## Toxoplasma gondii TGGT1_207170, Transmembrane protein

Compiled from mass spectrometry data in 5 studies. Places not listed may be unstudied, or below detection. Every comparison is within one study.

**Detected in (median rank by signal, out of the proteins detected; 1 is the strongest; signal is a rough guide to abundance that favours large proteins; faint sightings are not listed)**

• cultured cells: #640 of 2600 (1 study)
• tachyzoites: #940 of 4400 (3 studies, 620 to 2100)

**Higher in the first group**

• Toxoplasma gondii infection vs uninfected, in cultured human cells: quantified only in infected (n=6)